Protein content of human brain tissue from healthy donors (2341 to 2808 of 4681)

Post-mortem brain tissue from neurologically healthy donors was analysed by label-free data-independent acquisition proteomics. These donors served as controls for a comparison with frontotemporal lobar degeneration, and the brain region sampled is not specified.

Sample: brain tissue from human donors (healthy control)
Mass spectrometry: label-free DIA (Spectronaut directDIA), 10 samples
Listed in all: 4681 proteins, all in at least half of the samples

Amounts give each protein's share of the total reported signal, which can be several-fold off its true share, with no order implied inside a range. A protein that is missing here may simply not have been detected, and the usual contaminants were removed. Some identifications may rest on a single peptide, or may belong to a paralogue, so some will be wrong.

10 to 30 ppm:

AAMP
ABCA8
ABCB7
ABHD17B
ABHD6
ACACA
ACBD5
ACIN1
ACOT2
ACOX3
ACSF3
ACTL6A
ACY3
ADAR
ADGRA1
ADRM1
AGAP2
AGFG2
AGO1
AGPAT5
AIFM3
AIG1
AKT1S1
ALDH3B1
AMT
AMZ2
ANKMY2
ANO10
ANO8
APPL2
ARAP2
ARFGAP1
ARFGAP2
ARFGEF3
ARHGEF12
ARHGEF16
ARMC10
ASPHD1
ATAD3B
ATG7
ATP13A2
ATP2C1
ATXN2L
BABAM2
BAG5
BCL2L1
BECN1
BMPR2
BNIP1
BRD3
BRK1
BUD31
C2orf72
C3orf38
CA3
CACNB2
CALCOCO1
CAMK1
CAMK1D
CAMSAP3
CASKIN1
CAVIN3
CBX1
CBX3
CC2D1A
CC2D1B
CCDC22
CCDC47
CCNYL1
CCR9
CD151
CD2BP2
CDH3
CDKN1B
CDS1
CEP97
CETN2
CHKB
CIAO1
CIAO3
CIAPIN1
CIT
CKAP4
CLIC6
CLN8
CLNS1A
CLTB
CLVS2
CNEP1R1
CNIH3
CNOT10
COA6
COMMD2
COMMD4
COQ7
COQ9
COX15
CPEB3
CPNE2
CPSF6
CRACDL
CRLF3
CRPPA
CSMD1
CSNK2A1
CTTNBP2
CYB561
DAAM2
DCAF7
DCAF8
DDI2
DDX18
DDX19A
DENND5A
DERL1
DGKZ
DHRS4
DHRS7B
DIP2A
DMAP1
DNAH3
DNAJB14
DNAJC7
DPCD
DPP9
DRG2
DYRK1A
ECSIT
EFR3B
EIF1
EIF5A2
ELAPOR2
ELMOD2
ENTPD3
ENY2
EPHB1
EPRS1
ERC2
ERGIC3
EVL
EXOC1
EXOC6B
EXOSC2
FAH
FAM107B
FAM120A
FAM171A2
FAM177A1
FAM185A
FAM50A
FBL
FBXL18
FCSK
FMC1
FMN2
FOXK1
FUBP3
GABRA3
GALK1
GCHFR
GLMN
GOLGA4
GORASP2
GRB10
GSDME
GSTA4
GUCY1A1
HAAO
HCLS1
HDDC3
HHATL
HMGA1
HMGB2
HMGCL
HMGN5
HMOX1
HNRNPA0
HNRNPH2
HOMER2
HSD17B11
HSD17B7
HTR1A
IK
ILKAP
INPP5F
INTS5
IQSEC2
IRF2BPL
ITCH
ITGB8
ITPKA
ITSN2
KANK2
KATNB1
KCNH1
KCNMA1
KIAA1191
KIAA1217
KPNA6
L3HYPDH
LAMTOR1
LDB3
LGI2
LIPT2
LMF1
LPCAT2
LPCAT4
LRATD2
LRCH3
LYPLA2
MADD
MAGI3
MAP10
MAP3K20
MAP7
MARK1
MARS2
MCAT
MED17
MFF
MFN2
MGRN1
MICOS13
MIEF1
MINDY3
MOCS1
MON2
MOSPD2
MPHOSPH8
MPP7
MPZL1
MRGPRF
MRPL11
MRPL12
MRPL13
MRPL24
MRPL39
MRPL40
MRPL41
MRPL48
MRPS26
MRPS7
MRRF
MSMO1
MTFP1
MTMR10
MTMR12
MYO6
NAA20
NAA35
NAA50
NAP1L5
NAT8L
NCBP2AS2
NCF2
NCOA7
NDUFAB1
NDUFAF1
NFIX
NLE1
NLN
NMT2
NRBP1
NUBP1
NUBP2
NUDT1
NUP50
NUP88
OCIAD2
OTUD7A
P4HA1
PAM16
PARVA
PATL1
PAXX
PCNA
PCNT
PDE4A
PDLIM4
PDZD8
PFDN6
PHF20L1
PHYH
PI4K2A
PIGS
PIGT
PITPNM3
PLA2G6
PLCD3
PLCD4
PLPPR4
PLSCR3
PNMA8B
POLR2E
POLR2H
PORCN
PPFIA2
PPIL4
PPP1R11
PPP1R21
PPP1R9A
PPP1R9B
PPP3CC
PPP4C
PRKAA1
PRKCE
PRKCG
PRPF3
PRPF8
PRR11
PRTN3
PSMB9
PSME3
PTDSS2
PTPN13
PTPN23
PTRH2
QSER1
QTRT1
RAB11A
RAB3B
RAB3D
RAB3GAP2
RAB40C
RAB9B
RABAC1
RALGAPB
RAPH1
RBM14
REEP3
REPS1
RFTN2
RGS12
RGS17
RHBDD2
RILPL1
RNF114
RPE
RPL23A
RPL34
RPL35
RPL7A
RPL9
RPS17
RPS23
RPS26
RPS27L
RPS6
RPS6KA1
RPS6KA2
RRAGA
RRAGC
RRAS2
RRM2B
RWDD1
SAFB
SAMD12
SARM1
SCO2
SEC24D
SEC61A1
SEC61A2
SEC61G
SELENOH
SEPHS2
SERBP1
SERINC3
SERPINH1
SESTD1
SETX
SF3A3
SH2B1
SHANK3
SHOC2
SIPA1L1
SLAMF9
SLC16A3
SLC16A7
SLC25A10
SLC25A40
SLC25A44
SLC7A14
SLMAP
SMARCA4
SMIM11
SMIM13
SMPD4
SNAP29
SNAPIN
SNRPA
SNRPA1
SNRPB2
SNRPC
SORCS2
SPCS2
SPIN1
SPIRE1
SRSF10
SRSF5
STARD3
STRN3
STX16
STXBP5L
SUGP2
SUMO1
SUSD2
TBC1D22A
TBC1D8B
TBCE
TCEA1
TCEA2
TDRKH
THNSL1
THTPA
THUMPD1
TIAM2
TIGAR
TMED1
TMEFF1
TMEM120A
TMEM222
TMEM63B
TMPPE
TMSB10
TNKS1BP1
TOM1L1
TOMM40
TP53BP1
TP53I3
TRAM1
TRAPPC9
TREX1
TRIM36
TRIM46
TRIM9
TSC22D4
TSNAX
TSPAN7
TUBG1
TYW5
UBA5
UBR1
UBR7
UBXN7
ULK3
UPF3B
URB1
UROD
VAMP7
VPS16
VPS25
VPS35L
WDR17
WDR20
WDR77
WDR81
WDR91
WIZ
WWP1
YARS2
YTHDF3
ZBTB8OS
ZC3H12D
ZC3H15
ZDHHC17
ZNF679
ZW10
ZZEF1